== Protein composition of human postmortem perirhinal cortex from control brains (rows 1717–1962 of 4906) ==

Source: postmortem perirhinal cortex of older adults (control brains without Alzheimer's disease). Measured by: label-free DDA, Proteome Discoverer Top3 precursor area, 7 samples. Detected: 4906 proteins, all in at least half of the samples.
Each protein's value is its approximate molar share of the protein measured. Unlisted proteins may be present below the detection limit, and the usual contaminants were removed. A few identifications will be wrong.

GRIN2B	64 ppm
QKI	64 ppm
ACSL3	64 ppm
VPS33A	64 ppm
SCFD1	64 ppm
MPRIP	64 ppm
XPNPEP1	64 ppm
ITGAV	64 ppm
AP3S1	64 ppm
CLVS2	64 ppm
EXOC6B	64 ppm
PLCL1	64 ppm
GUK1	64 ppm
MESD	64 ppm
VBP1	64 ppm
TINAGL1	64 ppm
CNPY2	64 ppm
ATAD1	64 ppm
CKAP4	63 ppm
CAPG	63 ppm
BCAM	63 ppm
EIF4A3	63 ppm
UTRN	63 ppm
U2AF2	63 ppm
LRRC57	63 ppm
SNTB1	63 ppm
POLR2B	63 ppm
TPD52L1	63 ppm
DNM1	63 ppm
TIMM29	63 ppm
SLC8A1	63 ppm
DTNA	63 ppm
IAH1	63 ppm
ADAM23	62 ppm
RALB	62 ppm
THEM6	62 ppm
FAM98B	62 ppm
MECP2	62 ppm
ACTBL2	62 ppm
ENAH	62 ppm
PLIN3	62 ppm
PRODH	62 ppm
DUSP3	62 ppm
SNX5	62 ppm
PLCH2	62 ppm
STT3B	62 ppm
PTK2	62 ppm
NAPRT	62 ppm
NDUFB2	62 ppm
VPS28	62 ppm
MAP7	62 ppm
PPIL1	62 ppm
RPS6KA2	62 ppm
NRXN2	62 ppm
ACAD8	62 ppm
IQGAP2	62 ppm, found in 5 of 7
PPP6R2	61 ppm
GFUS	61 ppm
UBE4A	61 ppm
CCDC127	61 ppm
GIPC1	61 ppm
CCDC22	61 ppm
RAB3GAP1	61 ppm
RAB12	61 ppm
GNAI3	61 ppm
RGS6	61 ppm
SLC25A18	61 ppm
DIAPH1	60 ppm
PNPT1	60 ppm
SIRT5	60 ppm
CUL1	60 ppm
HABP4	60 ppm
GGA3	60 ppm
TRIO	60 ppm
EIF2S3	60 ppm
GAA	60 ppm
BLVRA	60 ppm
RALBP1	60 ppm
TSC2	60 ppm
APLP2	60 ppm
DBNL	60 ppm
LNPK	60 ppm
SF3B2	59 ppm
FBXL16	59 ppm
SLC25A27	59 ppm
ECI2	59 ppm
SF1	59 ppm
NUDT16	59 ppm
MYH10	59 ppm
CFL2	59 ppm
TMED9	59 ppm
PLEKHB1	59 ppm
MBOAT7	59 ppm
ASMTL	59 ppm
PFN1	59 ppm
FHIT	59 ppm
HECTD4	59 ppm
LRSAM1	59 ppm
DDX3X	59 ppm
UPF1	59 ppm
CACNG3	59 ppm
GYS1	59 ppm
ABI1	59 ppm
KPNA4	59 ppm
PTGFRN	58 ppm
MTMR9	58 ppm
TRAPPC9	58 ppm
ALDH1A1	58 ppm
CPNE4	58 ppm
OPA3	58 ppm
XPO1	58 ppm
ACAD9	58 ppm
ADGRL3	58 ppm
NEDD4L	58 ppm
GPSM1	58 ppm
NPTX2	58 ppm
RPL27A	58 ppm
EIF3J	58 ppm
GABRB2	58 ppm
TKFC	58 ppm
STIM1	58 ppm
IPO9	58 ppm
FAHD1	58 ppm
RDH14	57 ppm
SPR	57 ppm
PSME1	57 ppm
COMT	57 ppm
RBSN	57 ppm
RRAGA	57 ppm
HINT3	57 ppm
MTX1	57 ppm
EEF1D	57 ppm
COPE	57 ppm
GSK3B	57 ppm
ABCE1	57 ppm
PITRM1	57 ppm
COG5	57 ppm
EIF3G	57 ppm
SRP9	57 ppm
SLC4A1	57 ppm
CARHSP1	57 ppm
ATG7	56 ppm
RALGAPB	56 ppm
LY6H	56 ppm
MTMR1	56 ppm
ARFIP2	56 ppm
UBA2	56 ppm
MAP2K2	56 ppm
SDCBP	56 ppm
HRAS	56 ppm
FKBP3	56 ppm
ITGA6	56 ppm
PPA1	56 ppm
PTPRT	56 ppm
SNTB2	56 ppm
MTSS2	56 ppm
PRKAA1	56 ppm
PMPCB	56 ppm
SMAP	56 ppm
CMAS	56 ppm
NEO1	56 ppm
MMUT	56 ppm
TTC1	56 ppm
CCDC47	56 ppm
PARP1	56 ppm
SF3B3	55 ppm
PNP	55 ppm
MRPS34	55 ppm
JAM2	55 ppm
CA2	55 ppm
RUNDC3A	55 ppm
RAC3	55 ppm
FERMT2	55 ppm
APC	55 ppm
PPIF	55 ppm
HPX	55 ppm
LUC7L2	55 ppm
HOOK3	55 ppm
PTEN	55 ppm
RHOC	54 ppm
HDGFL3	54 ppm
MYL6	54 ppm
PITPNM3	54 ppm
GTF2I	54 ppm
MYLK	54 ppm
EIF2AK2	54 ppm
MGLL	54 ppm
PPFIA1	54 ppm
ABCA2	54 ppm
QNG1	54 ppm
RUSF1	54 ppm
PRPF19	54 ppm
AIP	54 ppm
DHX30	54 ppm
RBM14	54 ppm
CD14	54 ppm
TSC1	54 ppm
NUP205	54 ppm
SCO1	54 ppm
ADCY5	54 ppm
ARHGAP23	54 ppm
NANS	54 ppm
TRIM9	54 ppm
BAIAP3	53 ppm
PNMA6F	53 ppm
ARFGEF2	53 ppm
HSPB8	53 ppm
DOCK9	53 ppm
TSC22D2	53 ppm
XPOT	53 ppm
SLC9A1	53 ppm
TRAPPC3	53 ppm
GNG7	53 ppm
SLIRP	53 ppm
TRAPPC5	53 ppm
IQGAP1	53 ppm
GUCY1A2	53 ppm
CUL5	53 ppm
STX4	53 ppm
RRAS2	53 ppm
HAPLN4	53 ppm
SVOP	53 ppm
ACP1	53 ppm
DGKZ	53 ppm
DGKB	53 ppm
PPP1R21	53 ppm
CLSTN1	52 ppm
BCS1L	52 ppm
GET3	52 ppm
USP47	52 ppm
VPS33B	52 ppm
TIMM13	52 ppm
CORO7	52 ppm
S100A13	52 ppm
MTX2	52 ppm
PCYOX1	52 ppm
ARHGAP44	52 ppm
COPG1	52 ppm
PACSIN2	52 ppm
ARMC1	52 ppm
NME3	52 ppm
EPN2	52 ppm
PPP2R5C	52 ppm
LGI3	52 ppm
USP15	52 ppm
CTPS1	52 ppm